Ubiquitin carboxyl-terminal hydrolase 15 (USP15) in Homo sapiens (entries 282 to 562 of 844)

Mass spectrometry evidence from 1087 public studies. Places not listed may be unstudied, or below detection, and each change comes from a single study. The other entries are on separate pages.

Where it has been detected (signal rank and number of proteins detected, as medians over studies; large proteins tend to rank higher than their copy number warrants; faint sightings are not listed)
• PC-3 cells	no. 1900 of 5800 (10 studies, middle half 1300 to 2500)
• synovial fibroblasts	no. 2000 of 6000 (1 study)
• skin	no. 1500 of 3400 (9 studies, middle half 1400 to 2100)
• mobilized peripheral blood CD34+ cells	no. 2300 of 8300 (1 study)
• HFFF2 cells (Homo sapiens with Human betaherpesvirus 5)	no. 2100 of 6800 (1 study)
• HEK293T cells (Homo sapiens with Severe acute respiratory syndrome coronavirus 2)	no. 1900 of 5200 (1 study)
• JSQ-3 cells	no. 1500 of 3300 (1 study)
• intervertebral disc (Homo sapiens with Mycobacterium tuberculosis)	no. 960 of 1400 (1 study)
• right atrial appendage	no. 1600 of 3900 (1 study)
• fibroblasts	no. 2200 of 7000 (4 studies, 1200 to 3200)
• cartilage chondrocytes	no. 1400 of 3100 (1 study)
• MAST109 cells	no. 2400 of 8700 (1 study)
• surgical drain fluid	no. 1100 of 1700 (1 study)
• JHOC-5 cells	no. 2100 of 6900 (2 studies, 2100 to 2200)
• SK-BR-3 cells	no. 2000 of 5700 (2 studies, 960 to 2900)
• SW620 cells	no. 2100 of 6500 (5 studies, 1400 to 3500)
• lung	no. 1900 of 5300 (4 studies, 1100 to 2500)
• iPSC-derived microglia	no. 2100 of 6500 (3 studies, 400 to 2200)
• urothelial tumoroids	no. 1600 of 3800 (1 study)
• macrophages	no. 1600 of 3600 (2 studies, 1400 to 1800)
• Huh7 cells (Homo sapiens with MERS coronavirus)	no. 2200 of 6900 (1 study)
• low-grade serous ovarian cancer cells	no. 1500 of 3400 (1 study)
• bile	no. 1200 of 2000 (2 studies, 1000 to 1300)
• KMS-34 cells	no. 1800 of 4700 (1 study)
• monocyte-derived macrophages	no. 1700 of 4300 (9 studies, middle half 1300 to 1900)
• dermal microvascular endothelial cells	no. 2200 of 6700 (2 studies, 950 to 3400)
• U1 cells (Homo sapiens with Human immunodeficiency virus 1)	no. 2100 of 6400 (1 study)
• H226 cells	no. 1500 of 3100 (1 study)
• monocytes (Homo sapiens with Zika virus)	no. 1400 of 2800 (1 study)
• right atrium	no. 1900 of 5200 (2 studies, 1800 to 2000)
• Caki-2 cells	no. 1500 of 3300 (1 study)
• retinal pigment epithelium	no. 2200 of 7100 (1 study)
• pancreatic islets	no. 2200 of 6900 (1 study)
• MCF10A cells	no. 2200 of 6800 (6 studies, 850 to 4300)
• mural thrombus	no. 1100 of 1700 (1 study)
• 22Rv1 cells	no. 1900 of 5200 (7 studies, 1000 to 3200)
• K029A cells	no. 2200 of 6600 (1 study)
• pancreatic neuroendocrine neoplasm	no. 2200 of 7000 (1 study)
• articular chondrocytes	no. 2300 of 7200 (1 study)
• left atrium	no. 2000 of 5300 (1 study)
• MDA-MB-468 cells	no. 2100 of 6200 (4 studies, 1200 to 2200)
• germinal vesicle oocytes	no. 2100 of 6000 (1 study)
• A-498 cells	no. 2000 of 5300 (2 studies, 1900 to 2000)
• NCI-H1975 cells	no. 2000 of 5500 (2 studies, 1600 to 2400)
• MM.1S cells	no. 2100 of 5900 (7 studies, 1200 to 3500)
• iPSC-derived neuronal cells	no. 2400 of 7600 (1 study)
• kidney cortex	no. 2100 of 6200 (1 study)
• gingival fibroblasts (Homo sapiens with Human alphaherpesvirus 1)	no. 1900 of 5200 (1 study)
• liver sinusoidal endothelial cells	no. 2200 of 6800 (1 study)
• BE(2)-C cells	no. 2000 of 5400 (2 studies, 1700 to 2300)
• HEK293T cells	no. 2000 of 5600 (38 studies, middle half 1400 to 2300)
• sonicate fluid	no. 1200 of 1900 (2 studies, 660 to 1700)
• left ventricle myocardium	no. 1400 of 2700 (1 study)
• SW480 and SW620 cells	no. 1600 of 3700 (1 study)
• CHP-212 cells	no. 1200 of 1900 (1 study)
• subcutaneous adipose tissue	no. 1900 of 4800 (2 studies, 1800 to 1900)
• KCNR cells	no. 2500 of 8700 (1 study)
• monocyte-derived mature dendritic cells (Homo sapiens with Human alphaherpesvirus 2)	no. 1700 of 3900 (1 study)
• RPE1 cells	no. 1800 of 4600 (3 studies, 1100 to 2600)
• embryonic stem cells	no. 2300 of 7200 (5 studies, 1100 to 3800)
• SCC61 cells	no. 1600 of 3300 (1 study)
• Mast97 cells	no. 2600 of 8700 (1 study)
• SK-N-BE(2) cells (Homo sapiens with Human alphaherpesvirus 3)	no. 2100 of 5600 (1 study)
• MEG-01 cells	no. 2300 of 7300 (2 studies, 1700 to 3000)
• LS180 cells	no. 2900 of 11000 (1 study)
• A549 cells (Homo sapiens with Severe acute respiratory syndrome coronavirus 2)	no. 1800 of 4100 (4 studies, 1500 to 1900)
• PeTa cells	no. 1700 of 3700 (1 study)
• ECRF24 cells	no. 1600 of 3300 (1 study)
• iPSC-derived macrophages	no. 1900 of 4500 (4 studies, 1300 to 2500)
• coronary artery endothelial cells	no. 1900 of 4700 (3 studies, 1900 to 2700)
• dorsolateral prefrontal cortex	no. 1500 of 2800 (1 study)
• OVCAR-8 cells	no. 2200 of 6300 (2 studies, 1700 to 2700)
• Caco-2 cells (Homo sapiens with Severe acute respiratory syndrome coronavirus 2)	no. 2000 of 5100 (4 studies, 1500 to 2900)
• DLD-1 cells	no. 1900 of 4600 (7 studies, 1200 to 2500)
• DAOY cells	no. 2200 of 5900 (2 studies, 1800 to 2500)
• perirhinal cortex	no. 2000 of 4900 (1 study)
• CD8+ CAR-T cells	no. 2200 of 6400 (1 study)
• SEM cells	no. 2500 of 8100 (1 study)
• MO3.13 cells	no. 1600 of 3200 (1 study)
• A1847 cells	no. 1900 of 4400 (1 study)
• skin fibroblasts	no. 1800 of 3900 (6 studies, 950 to 4100)
• microglia	no. 2400 of 7200 (1 study)
• medulloblastoma tumor	no. 2600 of 8300 (1 study)
• Merkel cell carcinoma xenograft tumor (Homo sapiens with Mus musculus)	no. 2900 of 11000 (1 study)
• ERα-CALUX cells	no. 1900 of 4700 (1 study)
• cholangiocytes	no. 2500 of 7500 (1 study)
• Flp-In 293 cells	no. 2500 of 7700 (1 study)
• dermal fibroblasts	no. 2200 of 5700 (8 studies, middle half 1900 to 2500)
• OE33 cells	no. 2100 of 5500 (1 study)
• HL-60 cells	no. 2200 of 5700 (3 studies, 650 to 2500)
• 92-1 cells	no. 1500 of 2900 (1 study)
• BJ fibroblasts	no. 1400 of 2500 (1 study)
• HEK293 cells	no. 2300 of 6500 (40 studies, middle half 1700 to 2900)
• SNU-423 cells	no. 2300 of 6600 (1 study)
• kidney tubulointerstitium	no. 2400 of 6800 (1 study)
• skeletal muscle fibers	no. 1300 of 2100 (4 studies, 670 to 2200)
• bone marrow leukemic blasts	no. 1300 of 2200 (1 study)
• thoracic aorta	no. 2400 of 6800 (1 study)
• Jurkat cells	no. 2300 of 6500 (13 studies, middle half 1800 to 3100)
• NCH82 cells	no. 1500 of 2600 (1 study)
• COR-L24 cells	no. 2700 of 8500 (1 study)
• SK-N-BE(2) cells	no. 2300 of 6600 (2 studies, 2200 to 2400)
• EGI-1 cells	no. 2200 of 5800 (1 study)
• MIA PaCa-2 cells	no. 2300 of 6100 (7 studies, 1300 to 3100)
• differentiated neural progenitor cells	no. 2200 of 5900 (1 study)
• bone marrow mesenchymal progenitor cells	no. 1700 of 3500 (1 study)
• bronchoalveolar lavage fluid	no. 1700 of 3300 (2 studies, 1300 to 2000)
• regulatory T cells	no. 1600 of 3100 (1 study)
• coronary artery smooth muscle cells	no. 1800 of 3600 (2 studies, 1700 to 1800)
• AML cells	no. 2200 of 5800 (4 studies, 460 to 2500)
• diffuse intrinsic pontine glioma cells	no. 1500 of 2600 (1 study)
• HUVEC	no. 2400 of 6500 (5 studies, 1100 to 3600)
• enteroids	no. 2300 of 6300 (1 study)
• sputum	no. 1500 of 2600 (1 study)
• peripheral blood leukocytes	no. 1900 of 4100 (1 study)
• hepatic stellate cells	no. 2400 of 6400 (1 study)
• colorectal tumor	no. 2100 of 5100 (4 studies, 1700 to 2500)
• MD55A3 cells	no. 2600 of 7700 (1 study)
• liver	no. 2100 of 4900 (14 studies, middle half 1800 to 2700)
• H4 cells	no. 2100 of 5100 (1 study)
• hepatocyte spheroids	no. 1800 of 3700 (1 study)
• NCI-H23 cells	no. 2300 of 6100 (2 studies, 2000 to 2600)
• adipose-derived stem cells	no. 1700 of 3100 (1 study)
• mature monocyte-derived dendritic cells (Homo sapiens with human herpesvirus 2)	no. 1900 of 3800 (1 study)
• AMO-1 cells	no. 2200 of 5300 (1 study)
• medulloblastoma	no. 2600 of 7700 (2 studies, 2500 to 2700)
• aortic smooth muscle cells	no. 2200 of 5300 (1 study)
• OPM-2 cells	no. 2700 of 8100 (1 study)
• AGS cells	no. 2200 of 5300 (3 studies, 2100 to 2400)
• valve interstitial cells	no. 2600 of 7600 (1 study)
• HD-MB03 cells	no. 2000 of 4300 (2 studies, 1400 to 2600)
• soleus muscle	no. 2100 of 4700 (2 studies, 1700 to 2400)
• right ventricle myocardium	no. 1600 of 2600 (1 study)
• VCaP cells	no. 2600 of 7100 (1 study)
• P12-ICHIKAWA cells	no. 1800 of 3300 (1 study)
• neuroblastoma cells	no. 1900 of 3800 (1 study)
• esophagus	no. 2300 of 5900 (2 studies, 2300 to 2400)
• ALL-SIL cells	no. 1800 of 3300 (1 study)
• cultured adipocytes	no. 2400 of 6000 (1 study)
• prostate cancer organoids	no. 2600 of 7100 (1 study)
• femoral artery	no. 1800 of 3600 (1 study)
• gastric cancer cell lines	no. 2700 of 7500 (1 study)
• HPB-ALL cells	no. 1800 of 3200 (1 study)
• tumor interstitial fluid	no. 1500 of 2200 (1 study)
• ARPE-19 cells	no. 2500 of 6600 (2 studies, 1900 to 3100)
• PANC-1 and stellate cell co-culture	no. 1400 of 2200 (1 study)
• NT2-D1 cells	no. 2100 of 4800 (1 study)
• limbal epithelial stem cells	no. 2000 of 4100 (1 study)
• cortical organoids	no. 2200 of 4900 (3 studies, 1900 to 2600)
• choroid plexus organoids	no. 2400 of 6300 (1 study)
• lung tumor	no. 2300 of 5700 (4 studies, 1200 to 3700)
• LP-1 cells	no. 2800 of 8100 (1 study)
• thymus	no. 1700 of 3100 (1 study)
• UPMM2 cells	no. 1700 of 3000 (1 study)
• bone marrow stromal stem cells	no. 1900 of 3700 (1 study)
• T cells	no. 2000 of 4000 (5 studies, 1200 to 2200)
• breast tumor	no. 2300 of 5400 (2 studies, 2100 to 2500)
• SU.86.86 cells	no. 2800 of 7900 (1 study)
• low-grade serous ovarian carcinoma cell lines	no. 2300 of 5500 (1 study)
• myocardium	no. 2400 of 6000 (1 study)
• WPMY-1 cells	no. 1700 of 3100 (1 study)
• MUTZ-3 cells	no. 2000 of 4200 (1 study)
• NCI-H660 cells	no. 3000 of 9500 (1 study)
• exocrine pancreas	no. 2400 of 5800 (2 studies, 2000 to 2700)
• HSB-2 cells	no. 1800 of 3300 (1 study)
• umbilical vein endothelial cells	no. 2300 of 5600 (4 studies, 1300 to 3000)
• SK-N-BE(2)-C cells	no. 2200 of 4700 (1 study)
• kidney tubules	no. 2200 of 5000 (1 study)
• Calu-3 cells (Homo sapiens with Severe acute respiratory syndrome coronavirus 2)	no. 2700 of 7400 (4 studies, 950 to 3200)
• adipose tissue mast cells	no. 1700 of 3000 (1 study)
• DU145 cells	no. 2500 of 6200 (2 studies, 2300 to 2700)
• liver spheroids	no. 2400 of 5900 (1 study)
• VM-Cub-1 cells	no. 1500 of 2400 (1 study)
• substantia nigra	no. 2200 of 5000 (2 studies, 1600 to 2900)
• HFF-1 cells (Homo sapiens with Human betaherpesvirus 5)	no. 2300 of 5100 (1 study)
• epithelial cells	no. 1700 of 2900 (1 study)
• tear fluid	no. 1800 of 3100 (3 studies, 1200 to 1900)
• 293T cells	no. 2800 of 7600 (1 study)
• 293T cells (Homo sapiens with Severe acute respiratory syndrome coronavirus 2)	no. 2800 of 7600 (1 study)
• monocyte-derived dendritic cells	no. 1500 of 2100 (1 study)
• cerebellum	no. 1800 of 3100 (2 studies, 1500 to 2000)
• internal thoracic artery endothelial cells	no. 1800 of 3000 (1 study)
• MOLT-16 cells	no. 1900 of 3400 (1 study)
• gingival crevicular fluid (Homo sapiens with microbial community)	no. 1600 of 2500 (1 study)
• meninges	no. 1800 of 3100 (1 study)
• PC-3 and PC-3M cells	no. 1600 of 2600 (1 study)
• entorhinal cortex	no. 2200 of 4800 (1 study)
• A431 cells	no. 2900 of 7900 (3 studies, 2300 to 2900)
• ovarian tumor	no. 2800 of 7300 (3 studies, 2200 to 3400)
• SeAx cells	no. 1900 of 3500 (1 study)
• oral squamous cell carcinoma	no. 2200 of 4600 (1 study)
• carotid atherosclerotic plaque	no. 2100 of 4400 (1 study)
• MelJuSo cells	no. 2300 of 5000 (2 studies, 2000 to 2600)
• ES-2 cells	no. 2300 of 4800 (1 study)
• induced pluripotent stem cells	no. 2900 of 7800 (13 studies, middle half 2200 to 3200)
• cerebral cortex	no. 2400 of 5500 (4 studies, 2000 to 2600)
• Huh7 cells (Homo sapiens with Severe acute respiratory syndrome coronavirus 2)	no. 2500 of 5900 (2 studies, 1700 to 3400)
• stem cell-derived cardiomyocyte aggregates	no. 2100 of 4000 (1 study)
• aortic endothelial cells	no. 2600 of 6100 (2 studies, 2000 to 3100)
• LOUCY cells	no. 2000 of 3600 (1 study)
• PNT1A cells	no. 2400 of 5300 (1 study)
• NCI-H1650 cells	no. 1900 of 3300 (1 study)
• Panc-1 cells	no. 2600 of 6200 (6 studies, 1300 to 3500)
• skin mast cells	no. 1800 of 2900 (1 study)
• HCC1937 cells	no. 2100 of 4100 (1 study)
• KYSE-270 cells	no. 3000 of 8300 (1 study)
• 451Lu cells	no. 2100 of 4000 (1 study)
• conventional CD4+ T cells	no. 1800 of 3000 (1 study)
• brain endothelial cells	no. 3100 of 8500 (1 study)
• KM12 cells	no. 2500 of 5500 (2 studies, 2000 to 3000)
• HBEC3-KT cells	no. 2300 of 4600 (1 study)
• iPSC-derived endothelial cells	no. 2700 of 6700 (1 study)
• colon goblet cells	no. 2700 of 6800 (1 study)
• Flp-In T-REx 293 cells	no. 3000 of 8300 (1 study)
• iPSC-derived myoblasts	no. 2500 of 5700 (1 study)
• primary hepatocytes	no. 2500 of 5400 (2 studies, 2300 to 2600)
• HMy2.C1R cells	no. 2900 of 7700 (1 study)
• paraganglioma	no. 2000 of 3500 (1 study)
• exocrine pancreas parenchyma	no. 2600 of 5900 (1 study)
• KGN cells	no. 2300 of 4600 (2 studies, 2100 to 2400)
• RT-112 cells	no. 1700 of 2600 (2 studies, 1700 to 1800)
• stem cell-derived cerebral organoids	no. 2500 of 5600 (1 study)
• intestinal organoid monolayers (Homo sapiens with microbial community)	no. 2700 of 6300 (1 study)
• pancreatic duct-like organoids	no. 2400 of 5200 (2 studies, 1900 to 2900)
• breast	no. 2800 of 6600 (2 studies, 2500 to 3000)
• HFF-1 cells (Homo sapiens with Monkeypox virus)	no. 1900 of 3000 (1 study)
• Caco-2 cells	no. 2500 of 5200 (5 studies, 1400 to 2900)
• MNT-1 cells	no. 2600 of 5800 (2 studies, 2100 to 3100)
• HepG2 cells	no. 2900 of 7000 (16 studies, middle half 2500 to 3400)
• glioblastoma stem cells	no. 2000 of 3400 (1 study)
• A2780 cells	no. 3000 of 7300 (3 studies, 2900 to 3200)
• kidney endothelial cells	no. 3200 of 8500 (1 study)
• tonsil	no. 2400 of 5000 (1 study)
• IGROV1 cells	no. 2500 of 5200 (1 study)
• colon mucosa	no. 2100 of 3700 (4 studies, 1800 to 2400)
• HEK293A cells	no. 2300 of 4400 (1 study)
• left ventricle	no. 2500 of 5000 (5 studies, 1900 to 3300)
• SK-MEL-239 cells	no. 2400 of 4700 (1 study)
• iPSC-derived neurons	no. 2900 of 6800 (6 studies, 2100 to 3900)
• lung endothelial cells	no. 3200 of 8500 (1 study)
• SH-SY5Y cells	no. 3000 of 7500 (11 studies, middle half 2300 to 3500)
• WI-38 cells	no. 1800 of 2500 (1 study)
• SW480 cells	no. 3000 of 7400 (6 studies, 860 to 3400)
• RD cells (Homo sapiens with Enterovirus A71)	no. 1800 of 2600 (1 study)
• iPS cells	no. 2200 of 3800 (4 studies, 1900 to 2400)
• HFF-1 cells	no. 2600 of 5400 (3 studies, 2200 to 2800)
• AC16 cells	no. 2800 of 6500 (2 studies, 2400 to 3200)
• KM12SM cells	no. 2900 of 6700 (1 study)
• thyroid gland	no. 2300 of 4100 (2 studies, 2200 to 2300)
• skeletal muscle myotubes	no. 2100 of 3600 (1 study)
• SK-OV-3 cells	no. 2500 of 4800 (3 studies, 2400 to 2500)
• KM12C cells	no. 2900 of 6800 (1 study)
• QBI-293 cells	no. 3000 of 7000 (1 study)
• U251 cells	no. 2900 of 6600 (2 studies, 2900 to 3000)
• HEL cells	no. 2700 of 5500 (1 study)
• cardiac fibroblasts	no. 2300 of 3900 (1 study)
• interventricular septum	no. 2700 of 5400 (1 study)
• OMM2.5 cells	no. 2100 of 3400 (1 study)
• Patu-T cells	no. 1900 of 2800 (1 study)
• head and neck squamous cell carcinoma tumor	no. 3500 of 9200 (1 study)
• Hep3B2.1-7 cells	no. 3000 of 6600 (1 study)
• mitral valve	no. 2000 of 3000 (1 study)
• UPMD2 cells	no. 2100 of 3200 (1 study)
• keratinocytes	no. 2300 of 4100 (4 studies, 1600 to 2600)
• Capan-2 cells	no. 2600 of 4900 (1 study)
• prostate tumor orthograft (Homo sapiens with Mus musculus)	no. 2000 of 3000 (1 study)
• colon organoids	no. 2700 of 5400 (2 studies, 2100 to 3300)
• liver metastasis	no. 3100 of 7000 (1 study)
• SUP-T1 cells	no. 2100 of 3100 (1 study)
• cardiac endothelial cells	no. 3400 of 8400 (1 study)
• AC16 cells (Homo sapiens with Severe acute respiratory syndrome coronavirus 2)	no. 2400 of 4400 (1 study)
• Huh7 cells	no. 3200 of 7500 (8 studies, middle half 2800 to 3500)
• HK-2 cells (Homo sapiens with Severe acute respiratory syndrome coronavirus 2)	no. 2400 of 4300 (1 study)
• glioblastoma cells	no. 3100 of 7200 (3 studies, 980 to 3300)
• H4 neuroglioma cells	no. 2200 of 3500 (1 study)
• adrenal gland	no. 3100 of 6900 (2 studies, 2400 to 3800)
• CD4+ T cells	no. 3300 of 7700 (2 studies, 2000 to 4500)
• aortic valve	no. 2300 of 3800 (1 study)
• LX-2 cells	no. 3200 of 7300 (2 studies, 3100 to 3300)
• HEK293 Flp-In cells	no. 3400 of 8400 (1 study)
• Burkitt lymphoma tumor	no. 2600 of 4900 (1 study)